Integrin-linked kinase-associated serine/threonine phosphatase 2C (Ilkap) in Mus musculus

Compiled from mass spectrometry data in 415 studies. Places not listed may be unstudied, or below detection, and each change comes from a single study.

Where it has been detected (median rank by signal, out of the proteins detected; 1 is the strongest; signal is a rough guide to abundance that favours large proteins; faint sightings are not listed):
cardiac outflow tract  rank 700 of 6200 (1 study)
monocytic MDSCs  rank 470 of 1900 (1 study)
primary myoblasts  rank 860 of 6000 (1 study)
naive CD4+ T cells  rank 700 of 3500 (4 studies, 520 to 1900)
embryo head  rank 1100 of 7400 (1 study)
CGR8 cells  rank 1000 of 6000 (1 study)
leukemia stem cells  rank 1100 of 6100 (2 studies, 150 to 2100)
induced regulatory T cells  rank 880 of 3800 (1 study)
muscle stem cells  rank 1100 of 5900 (2 studies, 760 to 1500)
rod photoreceptors  rank 490 of 1100 (1 study)
IMG microglial cells  rank 1400 of 7700 (2 studies, 890 to 1800)
spinal cord neural stem cells  rank 1100 of 5400 (1 study)
activated splenocytes  rank 1100 of 5000 (1 study)
NSC-34 cells  rank 1200 of 6300 (1 study)
embryonic cerebral cortex  rank 1300 of 6200 (2 studies, 1000 to 1500)
neocortex  rank 1200 of 5100 (1 study)
lymph node T cells  rank 1400 of 7000 (1 study)
B cells  rank 1300 of 6000 (3 studies, 1000 to 1400)
LLC cells  rank 1300 of 5500 (1 study)
Th2 cells  rank 1500 of 7200 (2 studies, 450 to 2600)
MH22a cells  rank 1400 of 6300 (1 study)
neuroblastoma tumor  rank 1700 of 8200 (2 studies, 1400 to 2000)
BMA3.1A7 cells  rank 1400 of 5500 (1 study)
CD4+ T cells  rank 1500 of 6600 (8 studies, middle half 1100 to 2000)
forebrain excitatory neurons  rank 1300 of 4700 (1 study)
N9 microglia  rank 1600 of 6300 (1 study)
T cells  rank 1600 of 6100 (3 studies, 1300 to 2100)
cortical cultures  rank 660 of 1100 (1 study)
somites  rank 1800 of 7500 (1 study)
pancreatic cancer organoids  rank 1500 of 5100 (1 study)
kidney glomerulus  rank 2000 of 8800 (1 study)
posterior presomitic mesoderm  rank 1800 of 7400 (1 study)
ovary  rank 1800 of 6900 (2 studies, 1700 to 1900)
anterior presomitic mesoderm  rank 1900 of 7500 (1 study)
blood progenitor cells  rank 1900 of 8300 (1 study)
B16 cells  rank 1600 of 5600 (1 study)
MutuDC cells  rank 1700 of 6400 (1 study)
microglia  rank 1700 of 6100 (8 studies, middle half 1500 to 2000)
Th17 cells  rank 1700 of 6000 (1 study)
cortical projection neurons  rank 820 of 1400 (1 study)
Ba/F3 cells  rank 1600 of 5300 (2 studies, 1500 to 1700)
spleen B cells  rank 1700 of 5900 (2 studies, 1400 to 2000)
blastocyst  rank 1600 of 5200 (2 studies, 1000 to 2200)
activated B cells  rank 2000 of 7800 (2 studies, 1800 to 2100)
hematopoietic progenitor cells  rank 1800 of 6600 (1 study)
neural retina  rank 1800 of 6200 (2 studies, 1700 to 1900)
C2C12 cells  rank 1800 of 6100 (2 studies, 1600 to 2000)
neural stem cells  rank 1500 of 4000 (3 studies, 1200 to 2000)
muscle  rank 1400 of 3500 (1 study)
retinal progenitor cells  rank 1600 of 4700 (1 study)
head  rank 1800 of 5800 (1 study)
thymus  rank 2100 of 7800 (3 studies, 1900 to 3100)
primary neurons  rank 2300 of 9200 (1 study)
bone marrow inflammatory monocytes  rank 1900 of 6700 (1 study)
spleen T cells  rank 1400 of 3300 (1 study)
naive CD8+ T cells  rank 1600 of 4700 (2 studies, 1200 to 2000)
marginal zone B cells  rank 1700 of 4900 (1 study)
activated CD4+ T cells  rank 1600 of 4600 (2 studies)
MEF cells  rank 1700 of 5100 (1 study)
splenic marginal zone B cells  rank 1700 of 4900 (1 study)
lung tumor  rank 1700 of 5000 (2 studies, 1200 to 2200)
spermatogonia  rank 1800 of 5900 (2 studies, 1500 to 2200)
neural progenitor cells  rank 1700 of 4600 (2 studies, 1400 to 1900)
pancreatic cancer cells  rank 2100 of 7100 (1 study)
preMegE bone marrow progenitors  rank 1600 of 4200 (1 study)
CD8+ T cells  rank 2000 of 6500 (15 studies, middle half 1600 to 2500)
AML cells  rank 1900 of 5600 (1 study)
cerebellum  rank 1900 of 6000 (6 studies, 1400 to 2600)
spermatocytes  rank 2100 of 7000 (1 study)
preCFU-E bone marrow progenitors  rank 1700 of 4400 (1 study)
cortical astrocytes  rank 2100 of 6500 (1 study)
skeletal muscle  rank 2100 of 6500 (3 studies, 1400 to 3600)
spinal cord macrophages  rank 2400 of 8400 (1 study)
cortical neurons (Mus musculus with West Nile virus)  rank 1800 of 4800 (1 study)
forearm bone  rank 2100 of 6400 (1 study)
GT1-7 cells  rank 1700 of 3700 (1 study)
iKras PDAC cells  rank 2000 of 5100 (1 study)
bone marrow pro/pre-B cells  rank 1800 of 4200 (1 study)
RAW264.7 cells  rank 2000 of 5300 (3 studies, 1800 to 2100)
natural killer cells  rank 1900 of 4600 (2 studies, 1500 to 2300)
cortex  rank 2300 of 6700 (1 study)
mIMCD-3 cells  rank 2000 of 5100 (2 studies, 1700 to 2300)
embryonic fibroblasts  rank 2300 of 6400 (20 studies, middle half 1800 to 2800)
ML-1 cells  rank 2400 of 7000 (1 study)
cytotoxic T cells  rank 2300 of 6600 (5 studies, 2300 to 2400)
retina  rank 1900 of 4500 (10 studies, middle half 1800 to 2100)
MII oocytes  rank 2100 of 5200 (2 studies, 1900 to 2300)
spinal cord stem cell cultures  rank 2000 of 4900 (1 study)
fibroblasts  rank 2300 of 6400 (2 studies, 2100 to 2600)
LM3 cells  rank 2200 of 5800 (1 study)
pelvis  rank 2300 of 6100 (1 study)
heart  rank 2100 of 4800 (11 studies, middle half 1800 to 3500)
cortical thymic epithelial cells  rank 1600 of 2900 (1 study)
femur  rank 2400 of 6200 (1 study)
γδT17 cells  rank 2400 of 6100 (1 study)
skin fibroblasts  rank 2200 of 5400 (1 study)
oocytes  rank 2100 of 4700 (2 studies, 1700 to 2600)
hippocampus  rank 2500 of 6300 (12 studies, middle half 2100 to 3800)
pancreatic epithelial cells  rank 2300 of 5400 (1 study)
spleen  rank 2500 of 6600 (11 studies, middle half 2100 to 3000)
small cell lung cancer cells  rank 2400 of 5700 (1 study)
cortical neurons  rank 2400 of 5800 (6 studies, 1900 to 3600)
immortalized bone marrow-derived macrophages  rank 2100 of 4400 (5 studies, 1800 to 2700)
tenocytes  rank 2500 of 6200 (1 study)
testis  rank 2800 of 7800 (4 studies, 1300 to 3600)
embryo  rank 2300 of 5400 (2 studies, 1800 to 2800)
gastruloids  rank 2200 of 5000 (1 study)
bone marrow  rank 2800 of 7600 (2 studies, 2200 to 3300)
podocytes  rank 2700 of 7400 (1 study)
late 1-cell embryo  rank 2300 of 5200 (2 studies, 2000 to 2700)
inhibitory forebrain neurons  rank 2000 of 3800 (1 study)
embryonic stem cells  rank 2300 of 5100 (22 studies, middle half 2200 to 3000)
pluripotent stem cells  rank 2700 of 7000 (1 study)
immortalized macrophages  rank 2300 of 4900 (1 study)
AML12 cells  rank 2100 of 4100 (3 studies, 2000 to 2500)
calvaria  rank 2200 of 4600 (1 study)
aorta  rank 2200 of 4600 (2 studies, 1800 to 2600)
T-cell blasts  rank 2100 of 4100 (1 study)
tail tendon  rank 1600 of 2300 (1 study)
quadriceps muscle  rank 2100 of 4000 (1 study)
CLU177 cells  rank 2200 of 4100 (1 study)
late 2-cell embryo  rank 2400 of 5200 (2 studies, 2300 to 2600)
peritoneal macrophages  rank 2800 of 6800 (1 study)
hippocampal neurons  rank 2900 of 7300 (2 studies, 2700 to 3200)
J774A.1 cells  rank 2700 of 5900 (1 study)
Paneth cells  rank 2300 of 4600 (1 study)
glomeruli  rank 3400 of 9700 (1 study)
striatum  rank 3000 of 7200 (4 studies, 2400 to 4600)
NIH-3T3 cells  rank 2500 of 4900 (5 studies, 1900 to 3200)
bone marrow monocytes  rank 2300 of 4100 (1 study)
thoracic aorta  rank 3100 of 7900 (1 study)
right ventricle  rank 2500 of 5000 (2 studies, 1900 to 3200)
lineage-negative bone marrow cells  rank 2200 of 4000 (1 study)
blood basophils  rank 2200 of 3700 (1 study)
Paneth cells (Mus musculus with Salmonella enterica)  rank 2400 of 4600 (1 study)
lung adenocarcinoma cells  rank 2700 of 5500 (1 study)
BV-2 cells  rank 2900 of 6200 (3 studies, 2700 to 2900)
left ventricle  rank 2500 of 4900 (2 studies, 2100 to 2900)
liver endothelial cells  rank 2300 of 4100 (1 study)
heart left ventricle  rank 2600 of 5000 (3 studies, 2000 to 3400)
bone marrow-derived macrophages  rank 2900 of 6200 (7 studies, 1700 to 4400)
NCU10K cells  rank 2200 of 3600 (1 study)
liver sinusoidal endothelial cells  rank 3000 of 6500 (1 study)
nucleus pulposus  rank 2500 of 4300 (1 study)
pancreatic islets  rank 3200 of 7200 (4 studies, 2300 to 5300)
Hoxb8 progenitor cells  rank 2600 of 4800 (1 study)
hypothalamus  rank 3000 of 6000 (3 studies, 2100 to 4200)
B16-F10 cells  rank 3300 of 7400 (1 study)
midbrain  rank 2700 of 5100 (1 study)
lens  rank 2200 of 3200 (1 study)
glomerulus  rank 3300 of 7400 (2 studies, 1300 to 5400)
colon  rank 3400 of 7500 (5 studies, 1700 to 3700)
bone marrow neutrophils  rank 2500 of 4200 (1 study)
forebrain  rank 3400 of 7600 (1 study)
soleus muscle  rank 2700 of 4800 (1 study)
kidney  rank 3100 of 6000 (11 studies, middle half 2500 to 3700)
paw skin  rank 3300 of 6900 (2 studies, 2800 to 3800)
E0771 cells  rank 3100 of 6000 (1 study)
cultured microglia  rank 3300 of 7000 (1 study)
thalamus  rank 3800 of 8800 (1 study)
stomach  rank 3600 of 8000 (2 studies, 3500 to 3700)
MIN6 cells  rank 3700 of 8300 (1 study)
epididymal white adipose tissue  rank 3200 of 6100 (2 studies, 2800 to 3500)
hepatoma cells  rank 3800 of 8600 (1 study)
lung  rank 3200 of 6300 (11 studies, middle half 2300 to 3600)
astrocytes  rank 3400 of 6800 (2 studies, 3200 to 3600)
Neuro-2a cells  rank 3500 of 7200 (2 studies, 2900 to 4100)
round spermatids  rank 3200 of 6100 (2 studies, 2800 to 3600)
C2C12 myotubes  rank 2600 of 3800 (3 studies, 1700 to 3500)
intestinal organoids  rank 3100 of 5300 (2 studies, 2500 to 3600)
visceral adipose tissue  rank 3300 of 6300 (2 studies, 2300 to 4400)
splenic red pulp macrophages  rank 3400 of 6400 (1 study)
liver  rank 3400 of 6400 (31 studies, middle half 2600 to 3700)
brain  rank 3400 of 6600 (18 studies, middle half 2500 to 3900)
prefrontal cortex  rank 3400 of 6200 (3 studies, 1800 to 3900)
cardiomyocytes  rank 3300 of 5800 (2 studies, 2900 to 3600)
mast cells  rank 3500 of 6600 (1 study)
left atrium  rank 3200 of 5300 (2 studies, 3000 to 3300)
Hepa 1-6 cells  rank 3400 of 6100 (2 studies, 3000 to 3900)
bEnd.3 cells  rank 3200 of 5300 (2 studies, 2900 to 3600)
dorsal root ganglion  rank 4200 of 8800 (2 studies, 4100 to 4200)
cerebral cortex  rank 3600 of 6500 (6 studies, 1700 to 4200)
diaphragm  rank 3500 of 6100 (1 study)
colon epithelial cells  rank 3500 of 5800 (2 studies, 3000 to 3900)
right atrium  rank 3400 of 5500 (2 studies, 3200 to 3600)
colon (Mus musculus with Citrobacter rodentium)  rank 3200 of 4700 (1 study)
blood myeloid cells  rank 3600 of 6000 (1 study)
preosteoclasts  rank 3500 of 5600 (1 study)
pancreas  rank 4100 of 7400 (2 studies, 3800 to 4300)
distal colon  rank 3700 of 6000 (1 study)
brain endothelial cells  rank 4100 of 7200 (1 study)
intestine  rank 4200 of 7600 (3 studies, 2900 to 4800)
subcutaneous adipose tissue  rank 4500 of 8700 (1 study)
lung fibroblasts  rank 4100 of 7100 (1 study)
calvarial osteoblasts  rank 3400 of 4800 (1 study)
cancer-associated fibroblasts  rank 3700 of 5500 (1 study)
gonadal white adipocytes  rank 4300 of 7600 (1 study)
proximal colon  rank 3900 of 5900 (1 study)
kidney tubules  rank 4100 of 6600 (1 study)
sciatic nerve  rank 4400 of 7200 (2 studies, 4000 to 4800)
brown adipose tissue  rank 4100 of 6100 (3 studies, 4100 to 4200)
intestinal epithelial cells  rank 4600 of 7300 (1 study)
adipose tissue  rank 4300 of 6500 (1 study)
ileum  rank 4200 of 6100 (1 study)
small intestine  rank 4500 of 6900 (1 study)
large intestine  rank 4900 of 7300 (1 study)

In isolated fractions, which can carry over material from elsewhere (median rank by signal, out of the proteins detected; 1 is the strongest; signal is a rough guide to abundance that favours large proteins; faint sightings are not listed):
retina, membranes  rank 780 of 4200 (1 study)
embryonic stem cells, nucleus  rank 1100 of 6700 (1 study)
embryonic stem cells, chromatin  rank 1200 of 7900 (1 study)
embryonic stem cells, nuclear extract  rank 890 of 3800 (1 study)
retina outer nuclear layer, outer nuclear layer  rank 930 of 3200 (1 study)
C2C12 cells, cytoplasm  rank 1400 of 6900 (1 study)
bone marrow, cytoplasm  rank 1600 of 7300 (1 study)
lung, nuclear extract  rank 1600 of 7400 (1 study)
brain microvessels, microvascular fragments  rank 2000 of 9100 (1 study)
cerebral cortex, cytosol  rank 2200 of 8200 (1 study)
kidney, nuclear extract  rank 2100 of 7200 (1 study)
hippocampus, cytosol  rank 2200 of 7800 (1 study)

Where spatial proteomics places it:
nucleus, non-chromatin (UniProt gives cytoplasm)  E14TG2a cells
nucleus (UniProt gives cytoplasm)  liver

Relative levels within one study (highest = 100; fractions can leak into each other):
microglia 100, BV-2 cells 29, cultured microglia 18
paw skin 100, dorsal root ganglion 54, dorsal spinal cord 44, sciatic nerve 36
fractions of neural stem cells: cytosol 100, whole 97, nucleus 22
cerebellum 100, olfactory bulb 68, tectum 53, hippocampus 52, down to striatum 44

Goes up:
LPS (6 h) vs untreated, in MARCKS knockout cells, in immortalized mouse macrophages with CRISPR MARCKS knockout: 2.1× (n=3)
monocytic MDSC vs TAM, in purified monocytic myeloid-derived suppressor cells differentiated ex vivo from bone marrow of C57BL/6 mice vs ex vivo differentiated bone marrow-derived myeloid cells of C57BL/6 mice cultured in B16F0-MCSF conditioned medium: 11× (n=3)
valinomycin with oleic acid vs valinomycin alone, in mouse NIH-3T3 fibroblasts: 5.1× (n=3)
Mov10l1 conditional knockout vs littermate control, in testes of adult mice: 2.3× (n=5)

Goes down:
Lactobacillus reuteri lysate vs untreated, day 8 of differentiation, in 3T3-L1 adipocytes differentiated in culture: 2.5× (n=4)
LPS + IL-4 stimulation vs naive, in primary B cells from mouse lymph nodes, activated in culture: 1.9× (n=3)
activated vs naive, in primary B cells from mouse lymph nodes: 1.7× (n=3)
LPS and IL-4 (24 h) vs naive, in CD19+ B cells sorted from lymph nodes of adult C57BL/6 mice: 1.8× (n=3)
anti-CD40 + IL-4 (40 h) vs naive, in B cells purified from lymph nodes of adult C57BL/6 mice: 1.5× (n=3)
anti-IgM + IL-4 (40 h) vs naive, in B cells purified from lymph nodes of adult C57BL/6 mice: 1.5× (n=3)
CYLD-deficient vs wild-type, day 3 of reprogramming, in mouse embryonic fibroblasts and early iPSC colonies during reprogramming with Yamanaka factors: 2.3× (n=3)
CYLD-deficient vs wild-type, day 4 of reprogramming, in mouse embryonic fibroblasts and early iPSC colonies during reprogramming with Yamanaka factors: 2.1× (n=3)
heterozygous Chchd10 mutant knock-in vs wild type, in heart tissue of mice: 2.2× (n=4)
day 4 neutrophils vs day 0 progenitors, control cells, in neutrophils differentiated from mouse Hoxb8 cells for 4 days vs mouse Hoxb8 cell-derived progenitors, before differentiation: 3.5× (n=3)
wild-type Citrobacter rodentium infection vs uninfected, in intestinal epithelial cells isolated from the colon of mice: 1.4× (n=2)
postnatal day 1 vs embryonic day 15.5, wild type, in whole lenses of postnatal day 1 C57BL/6J mice vs whole lenses of embryonic day 15.5 C57BL/6J mice: 1.3× (n=3)
hepatocyte Tsc1 knockout with RagA GTP vs wild type, in livers of adult female mice after 24 h fasting: 1.4× (n=4)
osmotic stress (sucrose 450 mosm/L, 24 h) vs control medium, both mock transfected, in mouse embryonic fibroblast (MEF) cells: 1.9× (n=5)
osmotic stress (sucrose 450 mosm/L, 24 h) vs control medium, both Bpgm knockdown, in mouse embryonic fibroblast (MEF) cells: 2.4× (n=5)
4F mini-oocytes (day 21) vs in vivo fully grown oocytes, in oocyte-like cells (mini-oocytes) induced in culture from mouse embryonic stem cells vs fully grown oocytes collected from ovaries of mice: 1.6× (n=3)
postnatal day 5 vs day 2, in oocytes isolated from mouse ovaries: 1.6× (n=6)
postnatal day 15 vs day 10, in oocytes isolated from mouse ovaries: 1.8× (n=6)
IFN-γ and LPS (24 h) vs untreated, in mouse RAW264.7 macrophage cell line: 2.7× (n=3, technical repeats)
cold (5 °C) vs thermoneutral (30 °C), 3 weeks, in subcutaneous white adipose tissue of male C57BL/6J mice: 1.6× (n=5)

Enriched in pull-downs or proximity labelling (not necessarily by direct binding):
BMAL1 pull-down vs IgG, nucleoplasmic fraction at ZT8, in pull-downs from nucleoplasmic fractions of livers of wild-type mice vs pull-downs from pooled nucleoplasmic and nucleolar fractions of livers of wild-type mice: 27× (n=4)
BMAL1 pull-down vs IgG, nucleolar fraction at ZT8, in pull-downs from nucleolar fractions of livers of wild-type mice vs pull-downs from pooled nucleoplasmic and nucleolar fractions of livers of wild-type mice: 23× (n=4)
BMAL1 pull-down vs IgG, nucleoplasmic fraction at ZT20, in pull-downs from nucleoplasmic fractions of livers of wild-type mice vs pull-downs from pooled nucleoplasmic and nucleolar fractions of livers of wild-type mice: quantified only in BMAL1 NP ZT20 (n=4)
BMAL1 pull-down vs IgG, nucleolar fraction at ZT20, in pull-downs from nucleolar fractions of livers of wild-type mice vs pull-downs from pooled nucleoplasmic and nucleolar fractions of livers of wild-type mice: quantified only in BMAL1 NO ZT20 (n=4)
BMAL1 pull-down vs IgG control, with benzonase, in benzonase-treated chromatin immunoprecipitates from formaldehyde-crosslinked liver of C57BL/6N mice: quantified only in BMAL1 (n=4)

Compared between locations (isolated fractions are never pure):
cerebellum vs frontal cortex, in Mus musculus: 1.9× higher (n=8)
GFP-positive interneurons vs GFP-negative cells, both sham, in Mus musculus: 1.9× higher (n=6)
lung vs liver, ZT7, in Mus musculus nuclear extract: 1.7× higher (n=3)
nucleus vs whole cell input, in mouse neural stem cells: 4.3× lower (n=4)
nucleus vs cytosol, in mouse neural stem cells: 4.4× lower (n=4)
outer nuclear layer vs photoreceptor segments, in control mice, in Mus musculus: 8.5× higher (n=6)
TIS vs parental cell lysate, in Mus musculus T-cell blasts: quantified only in CD4 T cells (n=3)
exosomes vs parental cell lysate, in Mus musculus T-cell blasts: quantified only in CD8 T cells (n=3)